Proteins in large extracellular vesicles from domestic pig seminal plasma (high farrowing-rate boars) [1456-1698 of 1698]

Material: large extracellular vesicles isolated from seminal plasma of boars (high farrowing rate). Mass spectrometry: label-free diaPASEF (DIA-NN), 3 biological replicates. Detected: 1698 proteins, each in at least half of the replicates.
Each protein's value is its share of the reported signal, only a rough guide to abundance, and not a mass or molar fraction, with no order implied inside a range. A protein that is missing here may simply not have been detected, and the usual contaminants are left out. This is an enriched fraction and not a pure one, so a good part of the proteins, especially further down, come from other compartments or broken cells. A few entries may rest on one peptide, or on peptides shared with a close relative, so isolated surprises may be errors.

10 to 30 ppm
* A0A075B7H9 Ig-like domain-containing protein
* A0A480KQQ8 Major facilitator superfamily domain-containing protein 6
* A0A480LZW9 Na(+)/H(+) exchange regulatory cofactor NHE-RF1
* A0A480QPE7 40S ribosomal protein S12
* A0A4X1THN6 Uncharacterized protein
* A0A4X1TP28 Ras-related protein Rap-2a-like
* A0A8D0IW80
* A0A8D0TXC0 Asparaginyl-tRNA synthetase 1
* A0A8D0XDB6 Tankyrase 1-binding protein C-terminal domain-containing protein
* A0A8D1P8J9 Na(+)/H(+) exchange regulatory cofactor NHE-RF
* A0A8D1YMV5 Epithelial cell adhesion molecule
* AAK1 AP2-associated protein kinase 1
* ABCE1 ATP-binding cassette sub-family E member 1
* ABR Active breakpoint cluster region-related protein
* AP2A2 Adaptor related protein complex 2 subunit alpha 2
* APIP Methylthioribulose-1-phosphate dehydratase
* ARHGAP17 Rho GTPase-activating protein 17
* C15H2orf72 C2orf72-like C-terminal domain-containing protein
* C15H2orf88 Small membrane A-kinase anchor protein
* C8H4orf19 Uncharacterized protein
* CAPN7 Calpain-7
* CASP7 Caspase 7
* CBLB E3 ubiquitin-protein ligase CBL
* CC2D1B Coiled-coil and C2 domain-containing protein 1B
* CCDC91 Coiled-coil domain containing 91
* CCNY Cyclin Y
* CLDN3 Claudin
* CLN5 Bis(monoacylglycero)phosphate synthase CLN5
* CNBP CCHC-type zinc finger nucleic acid binding protein
* CNIH2
* COL8A1 Collagen type VIII alpha 1 chain
* COPA Coatomer subunit alpha
* COPS8 COP9 signalosome subunit 8
* CRACD Capping protein inhibiting regulator of actin dynamics
* CTDSP1 protein-serine/threonine phosphatase
* CTSZ Cathepsin Z
* CZIB CXXC motif containing zinc binding protein
* DCTN1 Dynactin subunit 1
* DDAH2 DDAH family member 2, ADMA-independent
* DDX1 ATP-dependent RNA helicase
* DDX3Y RNA helicase
* DDX4 Interleukin-31 receptor subunit alpha
* DGKA Diacylglycerol kinase
* DNAJC7 DnaJ homolog subfamily C member 7
* DRG1 Developmentally regulated GTP binding protein 1
* EDEM2 alpha-1,2-Mannosidase
* ELOC Elongin-C
* ERP44 Endoplasmic reticulum resident protein 44
* EXOC5 Exocyst complex component 5
* EXT2
* FAH Fumarylacetoacetase
* FBXL20 F-box/LRR-repeat protein 2
* FHL1 Four and a half LIM domains protein 1
* FLVCR2 Choline/ethanolamine transporter FLVCR2
* GABARAPL2 GABA type A receptor associated protein like 2
* GAMT Guanidinoacetate N-methyltransferase
* GGTA1 N-acetyllactosaminide alpha-1,3-galactosyltransferase
* GLIPR1L1 GLIPR1 like 1
* GNL1 Guanine nucleotide-binding protein-like 1
* GPC1 Glypican-1
* GPHN Gephyrin
* GPX1 Glutathione peroxidase 1
* HDDC2 5'-deoxynucleotidase HDDC2
* KYAT3 Kynurenine--oxoglutarate transaminase 3
* LAMC2 Laminin subunit gamma-2
* LANCL2 LanC-like protein 2
* LOC100152566 N-acetyllactosaminide beta-1,6-N-acetylglucosaminyl-transferase
* LOC100514282 PrdX deacylase domain-containing protein 1
* LOC100519295
* LOC100521647 NKG2D ligand 4-like
* LOC100525318 Solute carrier family 23 member 1-like
* LOC110259265 Uncharacterized protein
* LRBA Lipopolysaccharide-responsive and beige-like anchor protein
* LRRC40 Leucine-rich repeat protein SHOC-2
* MAP2K2 Dual specificity mitogen-activated protein kinase kinase 2
* MIA3 Transport and Golgi organization protein 1 homolog
* MON2 Protein MON2 homolog
* MPI Mannose-6-phosphate isomerase
* MTURN Maturin
* NCCRP1 F-box only protein 50
* NCK2 NCK adaptor protein 2
* OSCP1 Organic solute carrier partner 1
* OTUB1 Ubiquitin thioesterase
* PDCD4 Programmed cell death protein 4
* PDLIM4 PDZ and LIM domain protein 4
* PHACTR2 Phosphatase and actin regulator
* PITHD1 PITH domain-containing protein 1
* PKN2 Serine/threonine-protein kinase N2
* PLCD1 Phosphoinositide phospholipase C
* PLXNB2 Plexin-B2
* PPP2R2A Serine/threonine-protein phosphatase 2A 55 kDa regulatory subunit B alpha isoform
* PPP5C Serine/threonine-protein phosphatase
* PSMA3 Proteasome subunit alpha type
* PSMB2 Proteasome subunit beta
* PTPA Serine/threonine-protein phosphatase 2A activator
* PTPN6 Tyrosine-protein phosphatase non-receptor type
* QNG1 Queuosine 5'-phosphate N-glycosylase/hydrolase
* RAB24 Ras-related protein Rab-24
* RPL18 Ribosomal protein L18
* RRAS2 RAS related 2
* RUVBL2 RuvB-like helicase
* SCAMP3 Secretory carrier-associated membrane protein
* SEC24C SEC24 family member C
* SEMA4C Semaphorin-4C
* SERPINC1 Antithrombin-III
* SERPIND1 Heparin cofactor 2
* SLA-2 MHC class I antigen
* SLC15A2 Solute carrier family 15 member 2
* SLC16A6 Monocarboxylate transporter 7
* SLC43A3 Solute carrier family 43 member 3
* SLCO4C1 Solute carrier organic anion transporter family member
* SMAD2 Mothers against decapentaplegic homolog
* SORL1 Sortilin-related receptor
* STAT1 Signal transducer and activator of transcription 1
* SULT1A3 Sulfotransferase
* SYTL1 Synaptotagmin-like protein 1
* TACSTD2 Tumor-associated calcium signal transducer 2
* TCEA3 Transcription elongation factor
* TPMT Thiopurine S-methyltransferase
* TSNAX Translin-associated protein X
* TUBB2A Tubulin beta chain
* UBE2V2 Ubiquitin conjugating enzyme E2 V2
* UEVLD UEV and lactate/malate dehyrogenase domains
* UXS1 UDP-glucuronic acid decarboxylase 1
* VASP Vasodilator-stimulated phosphoprotein
* VPS37B VPS37B subunit of ESCRT-I
* VPS37D VPS37D subunit of ESCRT-I
* WDR20 WD repeat domain 20
* ZC3HAV1 Zinc finger CCCH-type antiviral protein 1 isoform 1

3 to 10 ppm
* A0A287AE08 Disintegrin and metalloproteinase domain-containing protein 9
* A0A480KNE9 Persulfide dioxygenase ETHE1, mitochondrial
* A0A8D0M3P2
* A0A8D0Y3E1 Thioredoxin domain-containing protein
* AARSD1 Alanyl-tRNA editing protein Aarsd1
* AASDHPPT L-aminoadipate-semialdehyde dehydrogenase-phosphopantetheinyl transferase
* ACTBL2 Actin beta like 2
* ADAM15 ADAM metallopeptidase domain 15
* ADCY8 Adenylate cyclase type 8
* ADCY9 Adenylate cyclase type 9
* ADGRG6
* ADSL Adenylosuccinate lyase
* ARFIP1 ADP ribosylation factor interacting protein 1
* ARHGAP39 Rho GTPase-activating protein 39
* ARMT1 Sugar phosphate phosphatase
* BLNK B-cell linker
* BMP1 Metalloendopeptidase
* BOLA2 BolA-like protein 2
* BST1 ADP-ribosyl cyclase/cyclic ADP-ribose hydrolase
* C1S Complement C1s subcomponent
* C9H1orf116 Chromosome 9 C1orf116 homolog
* CCHCR1 Coiled-coil alpha-helical rod protein 1
* CFAP20 Cilia and flagella associated protein 20
* CFB Complement factor B
* CHD9NB CHD9 neighbor
* COBLL1 Cordon-bleu WH2 repeat protein like 1
* COPS3 COP9 signalosome complex subunit 3
* CORO1C Coronin
* CUL3 Cullin-3
* CXADR CXADR Ig-like cell adhesion molecule
* DF Complement factor D
* DHFR Dihydrofolate reductase
* DPP7 Dipeptidyl peptidase 2
* DTYMK Thymidylate kinase
* DYNC1I2 Cytoplasmic dynein 1 intermediate chain 2
* EGLN1 hypoxia-inducible factor-proline dioxygenase
* EIF2S3 protein-synthesizing GTPase
* ERBB3 Receptor protein-tyrosine kinase
* FHL2 Four and a half LIM domains 2
* FLOT1 Flotillin
* FNBP1 Formin binding protein 1
* FOLH1B glutamate carboxypeptidase II
* FREM2 FRAS1-related extracellular matrix protein 2
* FTL Ferritin
* GDPD2 Glycerophosphodiester phosphodiesterase domain containing 2
* GNG14
* GRIPAP1 GRIP1 associated protein 1
* GRTP1 Growth hormone regulated TBC protein 1
* HNRNPAB Heterogeneous nuclear ribonucleoprotein A/B
* IRF6 Interferon regulatory factor 6
* ITCH E3 ubiquitin-protein ligase
* ITGB1 Integrin beta
* ITIH1 Inter-alpha-trypsin inhibitor heavy chain H1
* KPNB1 Importin subunit beta-1
* L3HYPDH trans-L-3-hydroxyproline dehydratase
* LAMC1 Laminin subunit gamma-1
* LHFPL2 LHFPL tetraspan subfamily member 2 protein
* LMO7 LIM domain 7
* LOC100525409 Disintegrin and metalloproteinase domain-containing protein 20-like
* LRSAM1 Leucine rich repeat and sterile alpha motif containing 1
* LYPLA2 palmitoyl-protein hydrolase
* MINK1 non-specific serine/threonine protein kinase
* NAE1 NEDD8-activating enzyme E1 regulatory subunit
* NAP1L4 Nucleosome assembly protein 1 like 4
* NDRG3 Protein NDRG2
* NIBAN1 Niban apoptosis regulator 1
* NMRK1 Nicotinamide riboside kinase 1
* NMT1 Glycylpeptide N-tetradecanoyltransferase
* NUDT3 Small ribosomal subunit protein eS10
* PCYOX1 Prenylcysteine oxidase 1
* PDCD5 Programmed cell death protein 5
* PDPK1 3-phosphoinositide-dependent protein kinase 1
* PFDN1 Prefoldin subunit 1
* PIEZO2 Piezo type mechanosensitive ion channel component 2
* PLLP Plasmolipin
* PNPLA6 lysophospholipase
* PPP2R5E
* PREP
* PRKD1 Serine/threonine-protein kinase
* PRKD2 Serine/threonine-protein kinase
* PSMA2 Proteasome subunit alpha type
* PSMC3
* RALBP1 RalA-binding protein 1
* RHPN2 Rhophilin Rho GTPase binding protein 2
* RPL29 Large ribosomal subunit protein eL29
* RPS4X 40S ribosomal protein S4
* RTCA RNA 3'-terminal phosphate cyclase
* SBF1 SET binding factor 1
* SCFD1 Sec1 family domain-containing protein 1
* SIRT2 NAD-dependent protein deacetylase sirtuin-2
* SLC44A2
* SNX9
* STRADA STE20-related kinase adapter protein alpha
* SVIP Small VCP interacting protein
* TARS1
* TAX1BP3 Tax1-binding protein 3
* THOP1 Thimet oligopeptidase
* TLE2 TLE family member 2, transcriptional corepressor
* TMA7
* TMEM202 Transmembrane protein 202
* TNFRSF1A Tumor necrosis factor receptor superfamily member 1A
* TPT1 Translationally-controlled tumor protein
* TRIM25 E3 ubiquitin/ISG15 ligase TRIM25
* TSC22D3 TSC22 domain family member 3
* TSPAN7 Tetraspanin
* USP8 ubiquitinyl hydrolase 1
* ZDHHC20 Palmitoyltransferase
* ZYX Zyxin

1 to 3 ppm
* A0A8D1WIN5 Ectonucleotide pyrophosphatase/phosphodiesterase family member 3
* ACTR1A Alpha-centractin
* KLC4 Kinesin light chain
* LSM3 U6 snRNA-associated Sm-like protein LSm3
* OPTN Optineurin
* PZP PZP alpha-2-macroglobulin like